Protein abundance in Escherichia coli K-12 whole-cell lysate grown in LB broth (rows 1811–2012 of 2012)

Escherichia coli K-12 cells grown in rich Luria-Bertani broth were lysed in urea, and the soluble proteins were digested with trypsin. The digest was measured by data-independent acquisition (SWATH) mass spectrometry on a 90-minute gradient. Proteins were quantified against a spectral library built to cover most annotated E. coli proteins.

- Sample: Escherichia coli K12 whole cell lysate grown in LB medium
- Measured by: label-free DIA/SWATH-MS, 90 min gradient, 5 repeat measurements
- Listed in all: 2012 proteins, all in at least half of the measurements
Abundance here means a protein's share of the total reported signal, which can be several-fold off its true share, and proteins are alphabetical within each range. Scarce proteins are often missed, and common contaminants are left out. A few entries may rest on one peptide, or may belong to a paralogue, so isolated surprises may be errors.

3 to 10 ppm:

| symbol | protein id |
| --- | --- |
| aaeR | P67662 |
| apaG | P62672 |
| aroM | P0AE28 |
| arsR | P37309 |
| ascG | P24242 |
| evgS | P30855 |
| folM | P0AFS3 |
| garD | P39829 |
| glnL | P0AFB5 |
| hprR | P76340 |
| htrL | P25666 |
| hybD | P37182 |
| kdpE | P21866 |
| livK | P04816 |
| lptC | P0ADV9 |
| lsrB | P76142 |
| malT | P06993 |
| mglC | P23200 |
| mrdB | P0ABG7 |
| mscM | P39285 |
| napA | P33937 |
| nupG | P0AFF4 |
| ogt | P0AFH0 |
| pabA | P00903 |
| plsY | P60782 |
| ptrB | P24555 |
| rimK | P0C0U4 |
| tag | P05100 |
| tilS | P52097 |
| topB | P14294 |
| tus | P16525 |
| tusA | P0A890 |
| ubiX | P0AG03 |
| uidR | P0ACT6 |
| waaP | P25741 |
| xylB | P09099 |
| yafD | P0A8U2 |
| yajI | P46122 |
| ycfS | P75954 |
| yciZ | A5A614 |
| ydjF | P77721 |
| ydjG | P77256 |
| yejF | P33916 |
| yfiC | P31825 |
| ygdR | P65294 |
| yjdN | P16681 |
| ynjH | P76227 |
| yodD | P64519 |
| yojI | P33941 |
| yqeF | Q46939 |

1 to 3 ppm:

| gene | protein id |
| --- | --- |
| ade | P31441 |
| agaV | P42904 |
| apbE | P0AB85 |
| ccmE | P69490 |
| ccmF | P33927 |
| cedA | P0AE60 |
| chaB | P0AE63 |
| chbG | P37794 |
| comR | P75952 |
| creD | P08369 |
| csiE | P54901 |
| dgcJ | P76237 |
| dtpA | P77304 |
| entE | P10378 |
| entF | P11454 |
| envZ | P0AEJ4 |
| epmA | P0A8N7 |
| eutL | P76541 |
| exoX | P0AEK0 |
| fhuF | P39405 |
| fimF | P08189 |
| fliA | P0AEM6 |
| fliN | P15070 |
| fsaB | P32669 |
| ftsP | P26648 |
| fucA | P0AB87 |
| fucR | P0ACK8 |
| gadE | P63204 |
| galS | P25748 |
| garL | P23522 |
| glaH | P76621 |
| glpC | P0A996 |
| glrK | P52101 |
| gltK | P0AER5 |
| gntK | P46859 |
| guaD | P76641 |
| hemF | P36553 |
| holA | P28630 |
| hrpB | P37024 |
| hslR | P0ACG8 |
| hypB | P0AAN3 |
| ilvY | P05827 |
| kdpD | P21865 |
| kup | P63183 |
| livF | P22731 |
| livJ | P0AD96 |
| lsrR | P76141 |
| lysA | P00861 |
| macB | P75831 |
| marR | P27245 |
| mdtA | P76397 |
| mmuM | Q47690 |
| mngR | P13669 |
| mnmC | P77182 |
| murJ | P0AF16 |
| mutY | P17802 |
| napB | P0ABL3 |
| pdeA | P23842 |
| pdeK | P37649 |
| pldB | P07000 |
| pmrD | P37590 |
| prmC | P0ACC1 |
| psuG | P33025 |
| puuR | P0A9U6 |
| racR | P76062 |
| radD | P33919 |
| ratA | P0AGL5 |
| rfbX | P37746 |
| rimL | P13857 |
| rlmC | P75817 |
| rnhA | P0A7Y4 |
| rnhB | P10442 |
| rssB | P0AEV1 |
| rsxG | P77285 |
| sufB | P77522 |
| thpR | P37025 |
| tonB | P02929 |
| truC | P0AA41 |
| ugpC | P10907 |
| waaG | P25740 |
| xdhB | Q46800 |
| yagH | P77713 |
| ybaV | P0AAR8 |
| ybhP | P0AAW1 |
| ybjN | P0AAY6 |
| ycgR | P76010 |
| ycjY | P76049 |
| yddB | P31827 |
| yddH | P76121 |
| ydgD | P76176 |
| yecN | P64515 |
| yedP | P76329 |
| yegS | P76407 |
| yeiQ | P33029 |
| yfgG | P64545 |
| yfhG | P0AD44 |
| yhcO | P64616 |
| yhfK | P45537 |
| yhfZ | P45552 |
| yibA | P0ADK6 |
| yicN | P0ADL3 |
| yihG | P32129 |
| yihT | P32141 |
| yjbB | P0AF43 |
| ymgD | P0AB46 |
| znuC | P0A9X1 |

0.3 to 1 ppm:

| symbol | accession |
| --- | --- |
| adeP | P31466 |
| adhP | P39451 |
| cheA | P07363 |
| chpB | P33647 |
| cobU | P0AE76 |
| csgD | P52106 |
| dgcE | P38097 |
| dgcI | P75801 |
| eutB | P0AEJ6 |
| fdoI | P0AEL0 |
| fetB | P77307 |
| focA | P0AC23 |
| hcp | P75825 |
| hprS | P76339 |
| hypD | P24192 |
| mobB | P32125 |
| modC | P09833 |
| mtgA | P46022 |
| nadD | P0A752 |
| potG | P31134 |
| ptsO | P0A9N0 |
| qseC | P40719 |
| queD | P65870 |
| rpoH | P0AGB3 |
| rstB | P18392 |
| rsxD | P76182 |
| thiD | P76422 |
| treF | P62601 |
| tsuB | P33014 |
| xylA | P00944 |
| yaeR | P52096 |
| ydcT | P77795 |
| ydeI | P31130 |
| ydhJ | P76185 |
| yfhH | P37767 |
| ygaV | P77295 |
| yheU | P67624 |
| yihM | P32134 |
| yjgH | P39332 |
| ykgF | P77536 |
| yoaF | P64493 |
| yqjH | Q46871 |

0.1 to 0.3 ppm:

| gene | accession |
| --- | --- |
| malS | P25718 |
| narW | P19317 |
| sbmA | P0AFY6 |
| yobD | P67601 |